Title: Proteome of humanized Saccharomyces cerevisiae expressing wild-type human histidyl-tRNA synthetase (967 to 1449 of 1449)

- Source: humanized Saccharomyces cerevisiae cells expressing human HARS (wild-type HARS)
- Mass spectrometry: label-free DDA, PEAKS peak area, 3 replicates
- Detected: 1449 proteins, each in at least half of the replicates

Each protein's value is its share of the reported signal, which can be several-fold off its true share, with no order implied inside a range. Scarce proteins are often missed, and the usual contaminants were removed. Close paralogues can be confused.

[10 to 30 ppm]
- ADI1 Acireductone dioxygenase
- ALD3 Aldehyde dehydrogenase [NAD(P)+] 2
- ATP15 ATP synthase subunit epsilon, mitochondrial
- BDF1 Bromodomain-containing factor 1
- CKS1 Cyclin-dependent kinases regulatory subunit
- DDP1 Diphosphoinositol polyphosphate phosphohydrolase DDP1
- ERG8 Phosphomevalonate kinase
- GDH2 NAD-specific glutamate dehydrogenase
- GSH1 Glutamate--cysteine ligase
- HEM12 Uroporphyrinogen decarboxylase
- MHT1 Homocysteine S-methyltransferase 1
- PWP1 Periodic tryptophan protein 1
- RPB5 DNA-directed RNA polymerases I, II, and III subunit RPABC1
- RPN13 26S proteasome regulatory subunit RPN13
- SOL1 6-phosphogluconolactonase-like protein 1
- TDA10 Probable ATP-dependent kinase TDA10
- URA5 Orotate phosphoribosyltransferase 1
- YFR006W Uncharacterized peptidase YFR006W
- ZRT3 Zinc-regulated transporter 3

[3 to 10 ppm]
- #CONTAM#K22E_HUMAN
- ABP140 tRNA(Thr) (cytosine(32)-N(3))-methyltransferase
- ADE8 Phosphoribosylglycinamide formyltransferase
- AIM7 Protein AIM7
- APD1 Actin patches distal protein 1
- APT1 Adenine phosphoribosyltransferase 1
- ARE2 Sterol O-acyltransferase 2
- ARO7 Chorismate mutase
- ASP1 L-asparaginase 1
- ATG27 Autophagy-related protein 27
- ATP14 ATP synthase subunit H, mitochondrial
- BCH1 Protein BCH1
- BOL2 BolA-like protein 2
- BUR6 Negative cofactor 2 complex subunit alpha
- CAF16 CCR4-associated factor 16
- CBC2 Nuclear cap-binding protein subunit 2
- CBF1 Centromere-binding protein 1
- CDC21 Thymidylate synthase
- CDC42 Cell division control protein 42
- CDS1 Phosphatidate cytidylyltransferase
- CEG1 mRNA-capping enzyme subunit alpha
- CHO1 CDP-diacylglycerol--serine O-phosphatidyltransferase
- CHO2 Phosphatidylethanolamine N-methyltransferase
- CIT2 Citrate synthase, peroxisomal
- CKB2 Casein kinase II subunit beta'
- CMK2 Calcium/calmodulin-dependent protein kinase II
- CNB1 Calcineurin subunit B
- COA6 Cytochrome c oxidase assembly factor 6
- COT1 Vacuolar zinc transporter COT1
- COX17 Cytochrome c oxidase copper chaperone
- CSR1 Phosphatidylinositol transfer protein CSR1
- CTP1 Tricarboxylate transport protein
- CTS1 Endochitinase
- CUE1 Coupling of ubiquitin conjugation to ER degradation protein 1
- CWP1 Cell wall protein CWP1
- CYC1 Cytochrome c isoform 1
- CYC3 Holocytochrome-c synthase
- CYC7 Cytochrome c isoform 2
- CYM1 Presequence protease, mitochondrial
- CYT1 Cytochrome c1, heme protein, mitochondrial
- DBP3 ATP-dependent RNA helicase DBP3
- DDI1 DNA damage-inducible protein 1
- DID2 Vacuolar protein-sorting-associated protein 46
- DOT5 Peroxiredoxin DOT5
- DPL1 Sphingosine-1-phosphate lyase
- EAP1 Protein EAP1
- ECM29 Proteasome component ECM29
- EFM5 Protein-lysine N-methyltransferase EFM5
- END3 Actin cytoskeleton-regulatory complex protein END3
- ERB1 Ribosome biogenesis protein ERB1
- ERG27 3-keto-steroid reductase ERG27
- ERG9 Squalene synthase ERG9
- ERP1 Protein ERP1
- ERV1 Mitochondrial FAD-linked sulfhydryl oxidase ERV1
- ETT1 Enhancer of translation termination 1
- FAP7 Adenylate kinase isoenzyme 6 homolog FAP7
- FMO1 Thiol-specific monooxygenase
- FMP16 Protein FMP16, mitochondrial
- FOL1 Folic acid synthesis protein FOL1
- FSF1 Sideroflexin FSF1
- GAS5 1,3-beta-glucanosyltransferase GAS5
- GAT1 Transcriptional regulatory protein GAT1
- GCD6 Translation initiation factor eIF2B subunit epsilon
- GCD7 Translation initiation factor eIF2B subunit beta
- GDA1 Guanosine-diphosphatase
- GET4 Golgi to ER traffic protein 4
- GGA1 ADP-ribosylation factor-binding protein GGA1
- GIM3 Prefoldin subunit 4
- GIM5 Prefoldin subunit 5
- GLO3 ADP-ribosylation factor GTPase-activating protein GLO3
- GLY1 Low specificity L-threonine aldolase
- GNA1 Glucosamine 6-phosphate N-acetyltransferase
- GON7 EKC/KEOPS complex subunit GON7
- GPG1 Heterotrimeric G protein gamma subunit GPG1
- GRX7 Monothiol glutaredoxin-7
- GSY1 Glycogen [starch] synthase isoform 1
- GUT2 Glycerol-3-phosphate dehydrogenase, mitochondrial
- HAS1 ATP-dependent RNA helicase HAS1
- HBS1 Elongation factor 1 alpha-like protein
- HBT1 Protein HBT1
- HEL2 E3 ubiquitin-protein ligase HEL2
- HFD1 Fatty aldehyde dehydrogenase HFD1
- HHO1 Histone H1
- HPT1 Hypoxanthine-guanine phosphoribosyltransferase
- HRB1 Serine/arginine (SR)-type shuttling mRNA binding protein HRB1
- HTB1 Histone H2B.1
- IGD1 Inhibitor of glycogen debranching 1
- IKI3 Elongator complex protein 1
- ISN1 IMP-specific 5'-nucleotidase 1
- IST2 Increased sodium tolerance protein 2
- KTR3 Probable mannosyltransferase KTR3
- LCB1 Serine palmitoyltransferase 1
- LCB2 Serine palmitoyltransferase 2
- LHS1 Heat shock protein 70 homolog LHS1
- LSB5 LAS seventeen-binding protein 5
- LSM4 LSM complex subunit LSM4
- LSM7 LSM complex subunit LSM7
- MAS1 Mitochondrial-processing peptidase subunit beta
- MDG1 Signal transduction protein MDG1
- MET13 Methylenetetrahydrofolate reductase 2
- MET7 Folylpolyglutamate synthase
- MET8 Siroheme biosynthesis protein MET8
- MF(ALPHA)1 Mating factor alpha-1
- MHO1 MEMO1 family protein MHO1
- MIS1 C-1-tetrahydrofolate synthase, mitochondrial
- MLP1 Protein MLP1
- MNN2 Alpha-1,2-mannosyltransferase MNN2
- MNN9 Mannan polymerase complexes subunit MNN9
- MOT2 General negative regulator of transcription subunit 4
- MPD2 Protein disulfide isomerase MPD2
- MTD1 Methylenetetrahydrofolate dehydrogenase [NAD(+)]
- MXR2 Peptide methionine sulfoxide reductase 2
- MYO2 Myosin-2
- MYO5 Myosin-5
- NAB3 Nuclear polyadenylated RNA-binding protein 3
- NAS2 Probable 26S proteasome regulatory subunit p27
- NAT5 N-alpha-acetyltransferase NAT5
- NBR9 Endonuclease NBR9
- NCB2 Negative cofactor 2 complex subunit beta
- NDI1 Rotenone-insensitive NADH-ubiquinone oxidoreductase, mitochondrial
- NGR1 Negative growth regulatory protein NGR1
- NNR1 NAD(P)H-hydrate epimerase
- NNT1 Protein N-terminal and lysine N-methyltransferase EFM7
- NOP10 H/ACA ribonucleoprotein complex subunit NOP10
- NOP15 Ribosome biogenesis protein 15
- NOP6 Nucleolar protein 6
- NOP7 Pescadillo homolog
- NOT5 General negative regulator of transcription subunit 5
- NRD1 Protein NRD1
- NTH2 Probable trehalase
- OSH6 Oxysterol-binding protein homolog 6
- OSH7 Oxysterol-binding protein homolog 7
- OSM1 Fumarate reductase 2
- OXP1 5-oxoprolinase
- PAH1 Phosphatidic acid phosphohydrolase 1
- PAR32 Protein PAR32
- PBP1 PAB1-binding protein 1
- PCT1 Choline-phosphate cytidylyltransferase
- PDR12 ATP-dependent permease PDR12
- PEX14 Peroxisomal membrane protein PEX14
- PEX19 Peroxisomal membrane protein import receptor PEX19
- PGA3 Plasma membrane-associated coenzyme Q6 reductase PGA3
- PGM1 Phosphoglucomutase 1
- PHO85 Cyclin-dependent protein kinase PHO85
- PIR1 Cell wall mannoprotein PIR1
- PMR1 Calcium-transporting ATPase 1
- PNP1 Purine nucleoside phosphorylase
- PPH22 Serine/threonine-protein phosphatase PP2A-2 catalytic subunit
- PRD1 Saccharolysin
- PRS3 Ribose-phosphate pyrophosphokinase 3
- PRS5 Ribose-phosphate pyrophosphokinase 5
- PSE1 Importin subunit beta-3
- PSG1 PMA1 stabilization in the Golgi protein 1
- PTC5 [Pyruvate dehydrogenase [acetyl-transferring]]-phosphatase 1, mitochondrial
- PTM1 Membrane protein PTM1
- QCR6 Cytochrome b-c1 complex subunit 6, mitochondrial
- QNS1 Glutamine-dependent NAD(+) synthetase
- RAD6 Ubiquitin-conjugating enzyme E2 2
- RCN2 Regulator of calcineurin 2
- REX2 Oligoribonuclease, mitochondrial
- RFA1 Replication factor A protein 1
- RFS1 Protein RFS1
- RHO5 GTP-binding protein RHO5
- RKI1 Ribose-5-phosphate isomerase
- RPA135 DNA-directed RNA polymerase I subunit RPA135
- RPA190 DNA-directed RNA polymerase I subunit RPA190
- RPA49 DNA-directed RNA polymerase I subunit RPA49
- RPB3 DNA-directed RNA polymerase II subunit RPB3
- RPB9 DNA-directed RNA polymerase II subunit RPB9
- RPC10 DNA-directed RNA polymerases I, II, and III subunit RPABC4
- RPC19 DNA-directed RNA polymerases I and III subunit RPAC2
- RPL22B Large ribosomal subunit protein eL22B
- RPL36A Large ribosomal subunit protein eL36A
- RPN12 26S proteasome regulatory subunit RPN12
- RPN3 26S proteasome regulatory subunit RPN3
- RPN6 26S proteasome regulatory subunit RPN6
- RPO31 DNA-directed RNA polymerase III subunit RPC1
- RQC2 Ribosome quality control complex subunit 2
- RRB1 Ribosome assembly protein RRB1
- SDS23 Protein SDS23
- SEC18 Vesicular-fusion protein SEC18
- SEC72 Translocation protein SEC72
- SER2 Phosphoserine phosphatase
- SFH5 Phosphatidylinositol transfer protein SFH5
- SIL1 Nucleotide exchange factor SIL1
- SIM1 Probable secreted beta-glucosidase SIM1
- SIN3 Transcriptional regulatory protein SIN3
- SIT4 Serine/threonine-protein phosphatase PP1-1
- SLA2 Protein SLA2
- SNO1 Pyridoxal 5'-phosphate synthase subunit SNO1
- SNX3 Sorting nexin-3
- SPT4 Transcription elongation factor SPT4
- SRO9 RNA-binding protein SRO9
- SRP68 Signal recognition particle subunit SRP68
- SSP120 Protein SSP120
- SUB1 RNA polymerase II transcriptional coactivator SUB1
- SUC2 Invertase 2
- TDA3 Putative oxidoreductase TDA3
- THI6 Thiamine biosynthetic bifunctional enzyme
- TIF4632 Eukaryotic initiation factor 4F subunit p130
- TIM10 Mitochondrial import inner membrane translocase subunit TIM10
- TKL2 Transketolase 2
- TMA108 Protein TMA108
- TMA46 Translation machinery-associated protein 46
- TOM20 Mitochondrial import receptor subunit TOM20
- TOM5 Mitochondrial import receptor subunit TOM5
- TPA1 Prolyl 3,4-dihydroxylase TPA1
- TPS3 Trehalose synthase complex regulatory subunit TPS3
- TRM112 Multifunctional methyltransferase subunit TRM112
- TWF1 Twinfilin-1
- UBC9 SUMO-conjugating enzyme UBC9
- UBP15 Ubiquitin carboxyl-terminal hydrolase 15
- UBX5 UBX domain-containing protein 5
- VPS21 Vacuolar protein sorting-associated protein 21
- VPS4 Vacuolar protein sorting-associated protein 4
- VPS75 Vacuolar protein sorting-associated protein 75
- VTC3 Vacuolar transporter chaperone 3 complex subunit 3
- VTC4 Vacuolar transporter chaperone complex subunit 4
- YAK1 Dual specificity protein kinase YAK1
- YBR137W UPF0303 protein YBR137W
- YCH1 CDC25-like phosphatase YCH1
- YCR051W Ankyrin repeat-containing protein YCR051W
- YDL144C Uncharacterized protein YDL144C
- YER134C Putative magnesium-dependent phosphatase YER134C
- YER156C MYG1 protein YER156C
- YET1 Endoplasmic reticulum transmembrane protein 1
- YFH1 Frataxin homolog, mitochondrial
- YGL039W Putative uncharacterized oxidoreductase YGL039W
- YGR117C Uncharacterized protein YGR117C
- YIR035C Uncharacterized oxidoreductase YIR035C
- YJL045W Succinate dehydrogenase [ubiquinone] flavoprotein subunit 2, mitochondrial
- YKL069W Free methionine-R-sulfoxide reductase
- YLR126C Putative glutamine amidotransferase YLR126C
- YLR177W Uncharacterized protein YLR177W
- YLR225C Uncharacterized SVF1-like protein YLR225C
- YLR257W Uncharacterized protein YLR257W
- YME1 Mitochondrial inner membrane i-AAA protease supercomplex subunit YME1
- YML079W Uncharacterized protein YML079W
- YMR295C Uncharacterized protein YMR295C
- YOL057W Probable dipeptidyl peptidase 3
- YOR131C Uncharacterized hydrolase YOR131C
- YOR289W Uncharacterized protein YOR289W
- YPD1 Phosphorelay intermediate protein YPD1
- YRO2 Protein YRO2

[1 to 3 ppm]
- AIM46 Altered inheritance of mitochondria protein 46, mitochondrial
- ARD1 N-terminal acetyltransferase A complex catalytic subunit ARD1
- ARP4 Actin-related protein 4
- ASF1 Histone chaperone ASF1
- ATG33 Autophagy-related protein 33
- ATP11 Protein ATP11, mitochondrial
- BOI2 BEM1-interacting protein 2
- BOL1 BolA-like protein 1
- BOS1 Protein transport protein BOS1
- BPL1 Biotin--protein ligase
- BRX1 Ribosome biogenesis protein BRX1
- BZZ1 Protein BZZ1
- CCA1 CCA tRNA nucleotidyltransferase, mitochondrial
- CDC31 Cell division control protein 31
- CDC73 Cell division control protein 73
- CKA1 Casein kinase II subunit alpha
- CKI1 Choline kinase
- CMK1 Calcium/calmodulin-dependent protein kinase I
- CMS1 Protein CMS1
- CNS1 Hsp70/Hsp90 co-chaperone CNS1
- COY1 Protein CASP
- CTT1 Catalase T
- CYC8 General transcriptional corepressor CYC8
- DID4 DOA4-independent degradation protein 4
- DPH5 Diphthine methyl ester synthase
- DYN2 Dynein light chain 1, cytoplasmic
- ELO2 Fatty acid elongase 2
- EMC10 Endoplasmic reticulum membrane protein complex subunit 10
- EMC2 ER membrane protein complex subunit 2
- ENT2 Epsin-2
- EPS1 ER-retained PMA1-suppressing protein 1
- ERG11 Lanosterol 14-alpha demethylase CYP51
- ERG4 Delta(24(24(1)))-sterol reductase ERG4
- ERJ5 ER-localized J domain-containing protein 5
- ERP2 Protein ERP2
- ERP4 Protein ERP4
- ERV46 ER-derived vesicles protein ERV46
- FBP26 Fructose-2,6-bisphosphatase
- FMP46 Putative redox protein FMP46, mitochondrial
- FRA1 Putative Xaa-Pro aminopeptidase FRA1
- GAL83 SNF1 protein kinase subunit beta-3
- GCD1 Translation initiation factor eIF2B subunit gamma
- GIM4 Prefoldin subunit 2
- GPM3 Phosphoglycerate mutase 3
- GTS1 Protein GTS1
- HMG1 3-hydroxy-3-methylglutaryl-coenzyme A reductase 1
- HMG2 3-hydroxy-3-methylglutaryl-coenzyme A reductase 2
- HOC1 Putative glycosyltransferase HOC1
- HUB1 Ubiquitin-like modifier HUB1
- HXT5 Probable glucose transporter HXT5
- IGO2 mRNA stability protein IGO2
- IMH1 Golgin IMH1
- ISW1 ISWI chromatin-remodeling complex ATPase ISW1
- KEL1 Kelch repeat-containing protein 1
- KEL3 Kelch repeat-containing protein 3
- KRI1 Protein KRI1
- KTR1 Alpha-1,2 mannosyltransferase KTR1
- LAS17 Proline-rich protein LAS17
- LSG1 Large subunit GTPase 1
- LSM1 LSM1-LSM7 complex subunit LSM1
- LSM12 Protein LSM12
- LSM5 LSM complex subunit LSM5
- LSO2 Protein LSO2
- MDH2 Malate dehydrogenase, cytoplasmic
- MEF1 Elongation factor G, mitochondrial
- MEU1 S-methyl-5'-thioadenosine phosphorylase
- MEX67 mRNA export factor MEX67
- MHP1 MAP-homologous protein 1
- MIC19 MICOS complex subunit MIC19
- MRI1 Methylthioribose-1-phosphate isomerase
- MRS6 Rab proteins geranylgeranyltransferase component A
- MSC7 Putative aldehyde dehydrogenase-like protein YHR039C
- MSS116 ATP-dependent RNA helicase MSS116, mitochondrial
- MYO3 Myosin-3
- NET1 Nucleolar protein NET1
- NIP7 60S ribosome subunit biogenesis protein NIP7
- NMD3 60S ribosomal export protein NMD3
- NUP57 Nucleoporin NUP57
- NYV1 Vacuolar v-SNARE NYV1
- ODC2 Mitochondrial 2-oxodicarboxylate carrier 2
- OLE1 Acyl-CoA desaturase 1
- OPI10 Protein OPI10
- PAT1 Deadenylation-dependent mRNA-decapping factor PAT1
- PHO3 Constitutive acid phosphatase
- PHO5 Repressible acid phosphatase
- POM152 Nucleoporin POM152
- PPX1 Polyphosphatase
- PRO1 Glutamate 5-kinase
- PSP2 Protein PSP2
- PTH2 Peptidyl-tRNA hydrolase 2
- PTK2 Serine/threonine-protein kinase PTK2/STK2
- PYK2 Pyruvate kinase 2
- QDR2 Quinidine resistance protein 2
- RAP1 DNA-binding protein RAP1
- RBG2 Ribosome-interacting GTPase 2
- RCK2 Serine/threonine-protein kinase RCK2
- REH1 Cytoplasmic 60S subunit biogenesis factor REH1
- RFC2 Replication factor C subunit 2
- RGD1 RHO GTPase-activating protein RGD1
- RPB11 DNA-directed RNA polymerase II subunit RPB11
- RPF2 Ribosome biogenesis protein RPF2
- RPS9A Small ribosomal subunit protein uS4A
- RRS1 Regulator of ribosome biosynthesis
- RSC8 Chromatin structure-remodeling complex protein RSC8
- RTG2 Retrograde regulation protein 2
- SCJ1 DnaJ-related protein SCJ1
- SCW10 Probable family 17 glucosidase SCW10
- SDH5 Succinate dehydrogenase assembly factor 2, mitochondrial
- SEC62 Translocation protein SEC62
- SGN1 RNA-binding protein SGN1
- SHS1 Seventh homolog of septin 1
- SIP2 SNF1 protein kinase subunit beta-2
- SKI3 Superkiller protein 3
- SLY1 Protein SLY1
- SNL1 HSP70 co-chaperone SNL1
- SPA2 Protein SPA2
- SPN1 Transcription factor SPN1
- SRP14 Signal recognition particle subunit SRP14
- SRP54 Signal recognition particle subunit SRP54
- SSQ1 Iron-sulfur cluster biogenesis chaperone, mitochondrial
- STH1 Nuclear protein STH1/NPS1
- STO1 Nuclear cap-binding protein complex subunit 1
- STT3 Dolichyl-diphosphooligosaccharide--protein glycosyltransferase subunit STT3
- SWH1 Oxysterol-binding protein homolog 1
- TAN1 tRNA acetyltransferase TAN1
- TCB2 Tricalbin-2
- TCD2 tRNA threonylcarbamoyladenosine dehydratase 2
- TFG2 Transcription initiation factor IIF subunit beta
- TIM8 Mitochondrial import inner membrane translocase subunit TIM8
- TOA2 Transcription initiation factor IIA subunit 2
- TOM7 Mitochondrial import receptor subunit TOM7
- TSC13 Very-long-chain enoyl-CoA reductase
- UBA4 Adenylyltransferase and sulfurtransferase UBA4
- UBP1 Ubiquitin carboxyl-terminal hydrolase 1
- URE2 Transcriptional regulator URE2
- VPS29 Vacuolar protein sorting-associated protein 29
- VTI1 t-SNARE VTI1
- WHI2 Growth regulation protein
- YBL029C-A UPF0768 protein YBL029C-A
- YBR053C Uncharacterized protein YBR053C
- YBT1 ATP-dependent bile acid permease
- YCR016W Uncharacterized protein YCR016W
- YDR248C Probable gluconokinase
- YET3 Endoplasmic reticulum transmembrane protein 3
- YFR016C Uncharacterized protein YFR016C
- YGL117W Uncharacterized protein YGL117W
- YGR017W Uncharacterized protein YGR017W
- YGR210C Uncharacterized GTP-binding protein YGR210C
- YIL002W-A Uncharacterized protein YIL002W-A
- YIM1 Protein YIM1
- YMR31 Alpha-ketoglutarate dehydrogenase subunit 4, mitochondrial
- YNL115C Uncharacterized vacuolar membrane protein YNL115C
- YOL098C Uncharacterized protein YOL098C
- YOR020W-A Uncharacterized protein YOR020W-A
- YPT31 GTP-binding protein YPT31/YPT8
- YSC84 Protein YSC84

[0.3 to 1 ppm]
- ANB1 Eukaryotic translation initiation factor 5A-2
- AOS1 DNA damage tolerance protein RHC31
- ARC19 Actin-related protein 2/3 complex subunit 4
- BEM1 Bud emergence protein 1
- BRE5 UBP3-associated protein BRE5
- CAF4 CCR4-associated factor 4
- CDC55 Protein phosphatase PP2A regulatory subunit B
- CHS5 Chitin biosynthesis protein CHS5
- CHZ1 Histone H2A.Z-specific chaperone CHZ1
- COQ1 Hexaprenyl pyrophosphate synthase, mitochondrial
- ERG24 Delta(14)-sterol reductase ERG24
- FES1 Hsp70 nucleotide exchange factor FES1
- FKS1 1,3-beta-glucan synthase component FKS1
- FMP40 Protein adenylyltransferase SelO, mitochondrial
- HEM13 Oxygen-dependent coproporphyrinogen-III oxidase
- HLJ1 Protein HLJ1
- HRT1 RING-box protein HRT1
- HSE1 Class E vacuolar protein-sorting machinery protein HSE1
- INH1 F(1)-ATPase inhibitor IF(1), mitochondrial
- KSP1 Serine/threonine-protein kinase KSP1
- LEM3 Phospholipid-transporting ATPase accessory subunit LEM3
- LEO1 RNA polymerase-associated protein LEO1
- LNP1 Endoplasmic reticulum junction formation protein lunapark
- MAM3 Protein MAM3
- MSS51 Protein MSS51, mitochondrial
- PLP2 Phosducin-like protein 2
- PMT4 Dolichyl-phosphate-mannose--protein mannosyltransferase 4
- PTC7 Protein phosphatase 2C homolog 7, mitochondrial
- PUS4 tRNA pseudouridine synthase 4
- RBK1 Ribokinase
- RFC3 Replication factor C subunit 3
- RHO4 GTP-binding protein RHO4
- RNA14 mRNA 3'-end-processing protein RNA14
- RPB8 DNA-directed RNA polymerases I, II, and III subunit RPABC3
- RPD3 Histone deacetylase RPD3
- RRP43 Exosome complex component RRP43
- RSC4 Chromatin structure-remodeling complex subunit RSC4
- RTK1 Probable serine/threonine-protein kinase RTK1
- SEC16 COPII coat assembly protein SEC16
- SEC65 Signal recognition particle subunit SEC65
- SEC7 ADP-ribosylation factor guanine nucleotide-exchange factor SEC7
- SEH1 Nucleoporin SEH1
- SGT1 Protein SGT1
- SNC2 Synaptobrevin homolog 2
- STE20 Serine/threonine-protein kinase STE20
- SXM1 Importin beta SMX1
- TFG1 Transcription initiation factor IIF subunit alpha
- TOM1 E3 ubiquitin-protein ligase TOM1
- TPK2 cAMP-dependent protein kinase type 2
- UTP4 U3 small nucleolar RNA-associated protein 4
- VIP1 Inositol hexakisphosphate and diphosphoinositol-pentakisphosphate kinase
- VPS25 Vacuolar protein-sorting-associated protein 25
- YCF1 Metal resistance protein YCF1
- YDR476C Uncharacterized protein YDR476C
- YIL108W Putative zinc metalloproteinase YIL108W
- YJR142W Uncharacterized protein YJR142W
- YKR070W Mitochondrial hydrolase YKR070W
- YVC1 Calcium channel YVC1

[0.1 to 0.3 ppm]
- BUD32 EKC/KEOPS complex subunit BUD32
- PHO86 Inorganic phosphate transporter PHO86
- SCO1 Protein SCO1, mitochondrial
- TRM5 tRNA (guanine(37)-N(1))-methyltransferase
- YKL023W Uncharacterized protein YKL023W

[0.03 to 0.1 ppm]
- SOP4 Protein SOP4